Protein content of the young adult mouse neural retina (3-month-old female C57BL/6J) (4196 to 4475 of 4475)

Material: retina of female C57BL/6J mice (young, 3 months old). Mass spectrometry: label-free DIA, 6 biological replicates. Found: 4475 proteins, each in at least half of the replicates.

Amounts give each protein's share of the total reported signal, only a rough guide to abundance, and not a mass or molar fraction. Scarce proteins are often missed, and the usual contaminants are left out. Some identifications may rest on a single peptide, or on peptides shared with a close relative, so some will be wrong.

4196. Rprd2  6.2 ppm
4197. Mrpl43  6.2 ppm
4198. Gorasp1  6.2 ppm
4199. Apba1  6.2 ppm
4200. Ighg2b  6.2 ppm
4201. Washc4  6.2 ppm
4202. Mug1  6.2 ppm
4203. Dync2h1  6.2 ppm
4204. Anks1  6.2 ppm
4205. Polr2h  6.2 ppm
4206. Alpl  6.1 ppm
4207. Tars2  6.1 ppm
4208. Begain  6.1 ppm
4209. Bcl2l2  6.1 ppm
4210. Srpra  6.1 ppm
4211. Cep170b  6.1 ppm
4212. Ctsz  6.1 ppm
4213. Eps15  6.1 ppm
4214. Cc2d1a  6.1 ppm
4215. Cog5  6 ppm
4216. Gfer  6 ppm
4217. Tia1  6 ppm
4218. Mrpl11  6 ppm
4219. Mgrn1  6 ppm
4220. Mrps30  6 ppm
4221. Rwdd4  6 ppm
4222. Dennd10  6 ppm
4223. Atl3  6 ppm
4224. Cmbl  6 ppm
4225. Cpeb3  6 ppm
4226. Flywch1  6 ppm
4227. Prox1  6 ppm
4228. Ube3c  6 ppm
4229. Gga3  6 ppm
4230. Nckipsd  5.9 ppm
4231. Mrps28  5.9 ppm
4232. Fbxo3  5.9 ppm
4233. Zbtb14  5.9 ppm
4234. Hectd4  5.9 ppm
4235. Ctu2  5.8 ppm
4236. Grik1  5.8 ppm
4237. Ptprf  5.8 ppm
4238. Cdh13  5.8 ppm
4239. Pomt2  5.8 ppm
4240. Pptc7  5.8 ppm
4241. Podxl2  5.8 ppm
4242. Neurod6/Neurod1/Neurod2  5.8 ppm
4243. Wdr35  5.8 ppm
4244. Dhx38  5.8 ppm
4245. Prrc2a  5.8 ppm
4246. Pex5  5.8 ppm
4247. Dnajc28  5.8 ppm
4248. Cdip1  5.7 ppm
4249. Mocs2  5.7 ppm
4250. Fry  5.7 ppm
4251. Mrpl17  5.7 ppm
4252. Plekha1  5.7 ppm
4253. Capg  5.7 ppm
4254. Frmd4a  5.7 ppm
4255. Renbp  5.7 ppm
4256. Ptp4a3  5.7 ppm
4257. Dmtn  5.7 ppm
4258. Zc3h7b  5.7 ppm
4259. Clcn3  5.6 ppm
4260. Ift46  5.6 ppm
4261. Limch1  5.6 ppm
4262. Med30  5.6 ppm
4263. Phyhd1  5.6 ppm
4264. Dpp8  5.6 ppm
4265. Dpp10  5.6 ppm
4266. Map4k3  5.5 ppm
4267. Vasp  5.5 ppm
4268. Ptpn1  5.5 ppm
4269. Pxk  5.5 ppm
4270. Fgf12  5.5 ppm
4271. Odr4  5.5 ppm
4272. Vldlr  5.5 ppm
4273. Xrcc4  5.5 ppm
4274. Mrps7  5.5 ppm
4275. Ces1d  5.5 ppm
4276. Dolk  5.5 ppm
4277. Gria4  5.4 ppm
4278. Plcb3  5.4 ppm
4279. Pde4d  5.4 ppm
4280. Lrrfip2  5.4 ppm
4281. Dusp28  5.4 ppm
4282. Ift25  5.4 ppm
4283. Brk1  5.4 ppm
4284. Sbno1  5.4 ppm
4285. S100a16  5.4 ppm
4286. Pcm1  5.4 ppm
4287. Tbp  5.3 ppm
4288. Arhgef17  5.3 ppm
4289. Fdxr  5.3 ppm
4290. Tulp3  5.3 ppm
4291. Nlgn1  5.3 ppm
4292. Dnajc2  5.3 ppm
4293. Itfg1  5.3 ppm
4294. Parp3  5.3 ppm
4295. 2900026A02Rik  5.3 ppm
4296. Atp6v1b1  5.3 ppm
4297. Mocs2  5.3 ppm
4298. Atf2  5.3 ppm
4299. Sema4b  5.2 ppm
4300. Adgrl2  5.2 ppm
4301. Fhip2a  5.2 ppm
4302. Smpd3  5.2 ppm
4303. Abracl  5.2 ppm
4304. Pkp2  5.2 ppm
4305. Ctif  5.2 ppm
4306. Tmem160  5.2 ppm
4307. Vps35l  5.2 ppm
4308. Wnk1  5.2 ppm
4309. Ints14  5.1 ppm
4310. Bcar1  5.1 ppm
4311. Xab2  5.1 ppm
4312. Zer1  5.1 ppm
4313. Mapk8  5.1 ppm
4314. Wdr45  5.1 ppm
4315. Zfyve1  5 ppm
4316. Map6d1  5 ppm
4317. Nup58  5 ppm
4318. Ptrhd1  5 ppm
4319. Tex264  5 ppm
4320. Snx24  5 ppm
4321. Ifit1  5 ppm
4322. Ngef  5 ppm
4323. Inf2  5 ppm
4324. Rora  4.9 ppm
4325. Tubgcp3  4.9 ppm
4326. Bfsp2  4.9 ppm
4327. Tor1a  4.9 ppm
4328. Ksr1  4.9 ppm
4329. Lpp  4.9 ppm
4330. Adgrl1  4.9 ppm
4331. Clcn7  4.9 ppm
4332. Rfx1  4.9 ppm
4333. A1bg  4.9 ppm
4334. Slc4a5  4.8 ppm
4335. Med25  4.8 ppm
4336. Cdk19  4.8 ppm
4337. Hirip3  4.8 ppm
4338. Trmt1l  4.8 ppm
4339. Snx32  4.8 ppm
4340. Ndufaf5  4.7 ppm
4341. Dnajc10  4.7 ppm
4342. Cfap298  4.7 ppm
4343. Cxxc5  4.7 ppm
4344. Chat  4.7 ppm
4345. Psen1/Psen2  4.7 ppm
4346. Cdk2ap1  4.6 ppm
4347. Tsr1  4.6 ppm
4348. Nudt7  4.6 ppm
4349. Ttc38  4.6 ppm
4350. Zyg11b  4.6 ppm
4351. Fdft1  4.6 ppm
4352. Psmb8  4.5 ppm
4353. Cactin  4.5 ppm
4354. Pus1  4.5 ppm
4355. Herc3  4.5 ppm
4356. Card19  4.5 ppm
4357. Hcn4  4.4 ppm
4358. Aldh16a1  4.4 ppm
4359. Unc45a  4.4 ppm
4360. Ahdc1  4.4 ppm
4361. Naa30  4.4 ppm
4362. Cand2  4.4 ppm
4363. Rilpl1  4.4 ppm
4364. Snapin  4.4 ppm
4365. Pdcl3  4.4 ppm
4366. Ppp1r10  4.4 ppm
4367. Xiap  4.4 ppm
4368. Hp  4.3 ppm
4369. Grwd1  4.3 ppm
4370. Ttc33  4.3 ppm
4371. Ergic3  4.3 ppm
4372. Stx5  4.3 ppm
4373. Slc25a40  4.2 ppm
4374. Fam120b  4.2 ppm
4375. Rpf2  4.2 ppm
4376. Fbxo38  4.2 ppm
4377. Sdsl  4.2 ppm
4378. Tbc1d9b  4.2 ppm
4379. Hexa  4.2 ppm
4380. Mrps15  4.1 ppm
4381. Itga6  4.1 ppm
4382. P4htm  4.1 ppm
4383. Abcb6  4.1 ppm
4384. Ifih1  4.1 ppm
4385. Ints10  4.1 ppm
4386. Enpp4/Enpp7  4.1 ppm
4387. Zfp185  4.1 ppm
4388. Thtpa  4.1 ppm
4389. Eif4e2  4 ppm
4390. Capn5  4 ppm
4391. Mrpl41  4 ppm
4392. Ntng1  4 ppm
4393. Akap17a  4 ppm
4394. Tmem186  4 ppm
4395. Txlna  4 ppm
4396. Acp6  4 ppm
4397. Acot1  4 ppm
4398. Rims2  3.9 ppm
4399. Mprip  3.9 ppm
4400. Snx4  3.9 ppm
4401. Syne2  3.9 ppm
4402. Cert1  3.9 ppm
4403. Tgoln1  3.8 ppm
4404. Rab33a  3.8 ppm
4405. Cpt1c  3.8 ppm
4406. Pitpnm2  3.8 ppm
4407. Ndufaf1  3.8 ppm
4408. Chd7  3.8 ppm
4409. Ptk2  3.8 ppm
4410. Abhd11  3.8 ppm
4411. H2-D1  3.7 ppm
4412. Virma  3.7 ppm
4413. Slitrk2  3.7 ppm
4414. Pklr  3.7 ppm
4415. Parl  3.7 ppm
4416. UPF0729 protein C18orf32 homolog (Q91WE4)  3.6 ppm
4417. Irgq  3.6 ppm
4418. Prdm8  3.6 ppm
4419. Hccs  3.6 ppm
4420. Mrpl2  3.5 ppm
4421. Plppr3  3.5 ppm
4422. Snx19  3.5 ppm
4423. Slc35b4  3.5 ppm
4424. Nsmce3  3.4 ppm
4425. Iscu  3.4 ppm
4426. Cbl  3.4 ppm
4427. UPF0235 protein C15orf40 homolog (Q9CRC3)  3.4 ppm
4428. Fv1  3.4 ppm
4429. Phc3  3.4 ppm
4430. Serpinb9  3.3 ppm
4431. Agtpbp1  3.3 ppm
4432. Slc33a1  3.3 ppm
4433. Dab1  3.2 ppm
4434. Spred1  3.2 ppm
4435. Lrrc1  3.2 ppm
4436. Slc35b1  3.2 ppm
4437. Ddx59  3.2 ppm
4438. Stn1  3.1 ppm
4439. Vps72  3.1 ppm
4440. Dnajb14  3.1 ppm
4441. Rtf2  3 ppm
4442. Crppa  3 ppm
4443. Man2b1  3 ppm
4444. Fra10ac1  3 ppm
4445. Ddx20  3 ppm
4446. Ogfod1  2.9 ppm
4447. Slc25a32  2.9 ppm
4448. Dnaaf10  2.8 ppm
4449. Galnt2  2.8 ppm
4450. Gfra2  2.8 ppm
4451. Dlgap1  2.8 ppm
4452. Ca1  2.8 ppm
4453. Rfc1  2.7 ppm
4454. Rrp12  2.7 ppm
4455. Rigi  2.7 ppm
4456. Maz  2.7 ppm
4457. Mboat2  2.7 ppm
4458. Riox2  2.6 ppm
4459. Ube2d1  2.6 ppm
4460. B3galt6  2.6 ppm
4461. Th  2.4 ppm
4462. Pias4  2.4 ppm
4463. Fmn2  2.3 ppm
4464. Nfia  2.3 ppm
4465. Rpp25l  2.2 ppm
4466. Prr12  2.2 ppm
4467. Kat2b  2.1 ppm
4468. Arhgap21  2 ppm
4469. Usp15  2 ppm
4470. Kptn  2 ppm
4471. Cc2d2a  1.9 ppm
4472. Dcxr  1.9 ppm
4473. Atg9a  1.7 ppm
4474. Nipa1  1.7 ppm
4475. Ryr2  1.6 ppm